**SPBC4B4.01c Pantothenate kinase in Schizosaccharomyces pombe [O74962]**

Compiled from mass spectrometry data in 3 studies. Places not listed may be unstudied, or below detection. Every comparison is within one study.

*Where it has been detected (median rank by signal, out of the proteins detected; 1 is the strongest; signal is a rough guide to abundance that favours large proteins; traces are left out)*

* cultured cells  no. 1500 of 3000 (2 studies, 1400 to 1600)

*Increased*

* fission yeast p41-nmt1:slp1 cells grown in EMM; thiamine (6 h, slp1 repression) vs 0 h: 1.8x (n=4)

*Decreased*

* Schizosaccharomyces pombe whole-cell lysates; phosphate-free medium for 24 h vs before starvation: 1.5x